== Metabolite changes in mouse intestinal epithelial cells after inducible Dars2 deletion ==

DARS2 is the mitochondrial aspartyl-tRNA synthetase needed to translate mitochondrially encoded respiratory chain subunits, so losing it cripples oxidative phosphorylation. Adult Dars2 fl/fl mice carrying a tamoxifen-inducible Villin-CreERT2 transgene, which deletes the gene in intestinal epithelium, were compared with Cre-negative Dars2 fl/fl littermates. Both groups received five daily tamoxifen injections, and epithelial cells were isolated 8 days later, when knockout mice were losing weight and accumulating large lipid droplets in enterocytes.

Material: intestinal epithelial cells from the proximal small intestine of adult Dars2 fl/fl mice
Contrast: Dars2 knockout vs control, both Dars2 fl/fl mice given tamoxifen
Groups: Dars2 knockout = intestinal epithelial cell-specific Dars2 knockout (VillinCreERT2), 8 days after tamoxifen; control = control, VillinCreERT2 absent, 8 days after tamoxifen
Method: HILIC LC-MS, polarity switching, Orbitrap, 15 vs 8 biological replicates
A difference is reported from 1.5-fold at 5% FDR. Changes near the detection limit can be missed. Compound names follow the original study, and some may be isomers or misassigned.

Of 236 compounds compared, 77 were higher and 72 lower in “Dars2 knockout” than in “control”.

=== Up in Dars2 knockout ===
CAR 22:1; 2100-fold
CAR 20:0;OH; 1200-fold
CAR 20:0; 500-fold
5-Aminoimidazole ribotide; 350-fold
CAR 22:1;OH; 300-fold
CAR 22:2; 200-fold
CAR 22:0;OH; 180-fold
CAR 20:1;OH; 100-fold
CAR 20:1; 80-fold
S-Lactoylglutathione; 67-fold
Pentose bisphosphate; 57-fold
CAR 18:0;OH; 49-fold
CAR 22:3; 44-fold
N-Acetylglutamine; 42-fold
CAR 16:0;OH; 25-fold
NADH; 24-fold
CAR 20:2; 18-fold
Carnosine; 14-fold
N-Acetylasparagine; 13-fold
Succinic acid; 12-fold
Phosphoenolpyruvic acid; 12-fold
CAR 18:1;OH; 12-fold
CAR 20:2;OH; 11-fold
Dihydroxyacetone phosphate; 9.7-fold
Glyceraldehyde 3-phosphate; 7.9-fold
CAR 12:0;OH; 7.6-fold
Deoxycytidine; 7.2-fold
Dihydroorotic acid; 7.2-fold
Orotic acid; 6.4-fold
N-Carbamoylaspartic acid; 5.9-fold
CAR 16:1;OH; 5.8-fold
CAR 14:0;OH; 5.5-fold
Mevalonic acid; 5.3-fold
5-Formamidoimidazole-4-carboxamide ribotide; 5.1-fold
Sedoheptulose 7-phosphate; 5-fold
O-Succinylhomoserine; 4.8-fold
CAR 18:0; 4.6-fold
MG 18:1; 4.5-fold
Glycerol 3-phosphate; 4.4-fold
Aminoadipic acid; 4.3-fold
Inosine; 3.9-fold
CAR 10:0;OH; 3.8-fold
CAR 4:0;OH; 3.8-fold
Glycerol; 3.7-fold
Sarcosine; 3.3-fold
Hypoxanthine; 3.2-fold
Glutathione; 2.5-fold
2-Hydroxyglutaric acid; 2.4-fold
CMP-N-acetylneuraminic acid; 2.3-fold
N-Acetylhistidine; 2.3-fold
CAR 14:1;OH; 2.2-fold
Glutathione disulfide; 2.2-fold
Indoxyl sulfate; 2.2-fold
Pentose phosphate; 2.1-fold
GABA; 2.1-fold
Lys-Leu; 2.1-fold
Anserine; 2.1-fold
CAR 18:1; 2.1-fold
Biotin; 2-fold
Glutamine; 2-fold
N-Acetylaspartylglutamic acid; 2-fold
Uracil; 2-fold
Lactic acid; 2-fold
CAR 8:0;OH; 1.9-fold
Cytosine; 1.9-fold
3-Methylhistidine; 1.9-fold
3-Sulfinoalanine; 1.9-fold
S-(2-Succinyl)cysteine; 1.9-fold
Cytidine; 1.9-fold
Kynurenine; 1.7-fold
CAR 16:0; 1.7-fold
Choline; 1.7-fold
CAR 16:1; 1.6-fold
Hexosamine phosphate; 1.6-fold
4-Hydroxyproline; 1.5-fold
CAR 2:0; 1.5-fold

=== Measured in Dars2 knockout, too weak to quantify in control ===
CAR 24:1; 15/15 replicates

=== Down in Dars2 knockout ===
Nicotinamide hypoxanthine dinucleotide; 13-fold
CAR 20:4; 12-fold
Orotidine; 9.7-fold
CAR 5:0; 9-fold
Deoxycholic acid; 8.7-fold
CAR 6:0; 8.1-fold
Phosphocreatine; 8-fold
Dihydrouracil; 7.5-fold
CAR 4:0;DC; 7.5-fold
CAR 3:0; 6.8-fold
Aspartic acid; 5.9-fold
Citrulline; 5.5-fold
N-Acetylneuraminic acid; 5-fold
CAR 4:0; 4.7-fold
Acetylcholine; 4.6-fold
S-Methylcysteine; 4.5-fold
Glutarylglycine; 4.4-fold
N-Acetylglutamic acid; 4.4-fold
Malonic acid; 4.3-fold
Trimethylamine N-oxide; 4.2-fold
N-Acetylhexosamine phosphate; 3.9-fold
Ornithine; 3.8-fold
N-Acetylaspartic acid; 3.8-fold
Succinyladenosine; 3.6-fold
Glycocholic acid; 3.6-fold
CAR 5:0;DC; 3.6-fold
Homoarginine; 3.4-fold
CAR 8:0; 3.3-fold
ADP-ribose; 3-fold
UDP-N-acetylglucosamine; 2.8-fold
CDP-choline; 2.7-fold
Dimethylarginine; 2.6-fold
Mevalonate 5-pyrophosphate; 2.6-fold
Argininosuccinic acid; 2.6-fold
UDP-glucose; 2.5-fold
Tryptophan; 2.3-fold
Hypotaurine; 2.3-fold
N-Acetylputrescine; 2.2-fold
Cysteic acid; 2.2-fold
Allantoin; 2.1-fold
Deoxyadenosine; 2.1-fold
UMP; 1.9-fold
N-Acetylmethionine; 1.9-fold
Guanidoacetic acid; 1.9-fold
Phosphocholine; 1.9-fold
Taurine; 1.9-fold
Adenosine; 1.8-fold
GDP; 1.8-fold
Tyrosine; 1.8-fold
Asparagine; 1.8-fold
Inositol; 1.7-fold
Leucine; 1.7-fold
Raffinose; 1.7-fold
Phenylalanine; 1.7-fold
CAR 18:2; 1.7-fold
GDP-fucose; 1.7-fold
Methionine; 1.7-fold
Cinnamic acid; 1.6-fold
Lysine; 1.6-fold
Aconitic acid; 1.6-fold
N-Formylmethionine; 1.6-fold
Valine; 1.6-fold
CAR 5:0;OH; 1.6-fold
Malic acid; 1.6-fold
Adenine; 1.6-fold
cAMP; 1.6-fold
Glycerophosphocholine; 1.6-fold
Betaine; 1.6-fold
UDP; 1.6-fold
UDP-glucuronic acid; 1.5-fold
Isoleucine; 1.5-fold
Thiamine monophosphate; 1.5-fold

Long-chain and hydroxylated acylcarnitines (C16–C22) dominate the strongest rises, although CAR 20:4 falls, while several short-chain acylcarnitines fall, a pattern that fits blocked mitochondrial fatty acid oxidation. Succinate rises and aspartate falls, classic signs of respiratory chain failure, alongside accumulation of glycolytic intermediates such as dihydroxyacetone phosphate, glyceraldehyde 3-phosphate and phosphoenolpyruvate, and of the pyrimidine precursors dihydroorotate and orotate. The largest fold changes involve metabolites barely detected in controls and should be read as appearance rather than precise ratios.